== Macaca mulatta AEBP1 – Adipocyte enhancer-binding protein 1 ==

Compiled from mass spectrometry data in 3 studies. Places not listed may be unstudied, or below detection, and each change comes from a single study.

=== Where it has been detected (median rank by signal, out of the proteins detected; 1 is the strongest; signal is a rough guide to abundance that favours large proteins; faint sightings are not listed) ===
- aortic arch	rank 270 of 4800 (1 study)
- cerebrospinal fluid	rank 130 of 750 (1 study)
- carotid artery	rank 500 of 4500 (1 study)
- femoral artery	rank 590 of 3500 (1 study)
- femoral vein	rank 580 of 3300 (1 study)
- ovary	rank 850 of 4400 (1 study)
- facial skin	rank 770 of 3400 (1 study)
- uterus	rank 1200 of 4800 (1 study)
- skin of back	rank 1700 of 5300 (1 study)
- fallopian tube	rank 2200 of 6400 (1 study)
- kidney	rank 2700 of 5900 (1 study)
- cecum	rank 3200 of 6500 (1 study)
- lung	rank 3600 of 6200 (1 study)
- stomach	rank 3700 of 6600 (1 study)
- duodenum	rank 3700 of 5900 (1 study)
- spleen	rank 4100 of 6400 (1 study)
- adrenal gland	rank 4800 of 7100 (1 study)

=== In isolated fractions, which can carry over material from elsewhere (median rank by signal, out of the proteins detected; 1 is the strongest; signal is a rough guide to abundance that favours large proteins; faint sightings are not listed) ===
- amniotic fluid, depleted of abundant proteins	rank 310 of 1300 (1 study)

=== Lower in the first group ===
- gestation day 135 vs day 85, in albumin-depleted amniotic fluid from pregnant rhesus macaques: 1.6x (n=7)